shrb – Charged multivesicular body protein 4, Drosophila melanogaster

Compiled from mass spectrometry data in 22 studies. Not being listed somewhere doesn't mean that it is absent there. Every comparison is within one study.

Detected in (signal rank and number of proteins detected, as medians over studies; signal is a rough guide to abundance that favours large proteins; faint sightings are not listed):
- testis  no. 600 of 5700 (1 study)
- S2 cells (Drosophila melanogaster with Cricket paralysis virus)  no. 310 of 1400 (1 study)
- S2 cells  no. 320 of 1400 (1 study)
- prepupa  no. 820 of 6900 (1 study)
- larva  no. 770 of 5100 (2 studies, 510 to 1000)
- whole body  no. 690 of 3100 (3 studies, 690 to 1200)
- embryo  no. 560 of 1600 (1 study)
- S2R+ cells  no. 970 of 4200 (1 study)
- preblastoderm embryo extract  no. 810 of 2500 (1 study)
- female reproductive tract  no. 710 of 1700 (1 study)
- midgut  no. 890 of 2400 (1 study)
- head  no. 1200 of 4600 (4 studies, 300 to 1600)
- flight muscle  no. 1100 of 2200 (1 study)

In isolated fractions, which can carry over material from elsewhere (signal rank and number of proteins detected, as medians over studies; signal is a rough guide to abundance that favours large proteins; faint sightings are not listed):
- L2-4 cells, final pellet  no. 250 of 3300 (1 study)
- L2-4 cells, cytoplasm  no. 340 of 3300 (1 study)
- L2-4 cells, membranes  no. 480 of 3900 (1 study)
- L2-4 cells, soluble nuclear extract  no. 510 of 3800 (1 study)
- L2-4 cells, chromatin  no. 600 of 3400 (1 study)
- S2 cells, lipid droplets  no. 750 of 4100 (1 study)
- Kc167 cells, nucleus  no. 860 of 3600 (1 study)

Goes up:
- salm knockdown vs wild type, in indirect flight muscles of adult Drosophila melanogaster: 2.7x (n=2)

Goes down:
- P. entomophila infection (16 h) vs uninfected, in dissected guts of adult female Drosophila melanogaster: 1.6x (n=5)

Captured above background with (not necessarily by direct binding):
- cytosolic V5-TurboID vs lacZ without TurboID, in NeutrAvidin pull-downs of biotinylated proteins from fat body of Drosophila melanogaster larvae 6 h after wing imaginal disc ablation: 59x (n=3)
- cytosolic V5-TurboID vs lacZ without TurboID, in NeutrAvidin pull-downs of biotinylated proteins from fat body of Drosophila melanogaster larvae 0 h after wing imaginal disc ablation: quantified only in cytosolic V5-TurboID (n=3)
- cytosolic V5-TurboID vs lacZ without TurboID, in NeutrAvidin pull-downs of biotinylated proteins from fat body of non-ablated Drosophila melanogaster larvae, sampled at the 0 h time point: quantified only in cytosolic V5-TurboID (n=3)

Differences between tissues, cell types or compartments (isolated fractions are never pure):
- jump muscle vs flight muscle, in Drosophila melanogaster: 1.7x higher (n=2)